## CELE_ZK813.2 Neuropeptide-Like Protein in Caenorhabditis elegans [Q23605]

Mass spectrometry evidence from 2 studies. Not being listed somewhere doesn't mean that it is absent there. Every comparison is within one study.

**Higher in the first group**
day 5 vs day 1 of adulthood, wild type — whole adult C. elegans worms — 2.1× (n=4)
adult day 12 vs adult day 2, both control RNAi — whole adult Caenorhabditis elegans worms fed E. coli HT115 — 4× (n=5)

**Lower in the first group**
day 15 vs day 1 of adulthood, wild type — whole adult C. elegans worms — 3.2× (n=4)